Fitm1 Fat storage-inducing transmembrane protein 1, Rattus norvegicus

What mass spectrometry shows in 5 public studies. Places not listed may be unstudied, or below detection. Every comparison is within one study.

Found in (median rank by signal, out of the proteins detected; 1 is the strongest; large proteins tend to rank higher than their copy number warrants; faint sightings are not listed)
  heart | rank 2000 of 6400 (3 studies, 1900 to 4500)
  skeletal muscle | rank 1700 of 3400 (1 study)
  heart left ventricle | rank 2700 of 3900 (1 study)

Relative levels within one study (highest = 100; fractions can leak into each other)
  skeletal muscle 100

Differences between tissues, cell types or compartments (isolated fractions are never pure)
  leg muscle vs kidney — Rattus norvegicus — quantified only in leg muscle (n=4)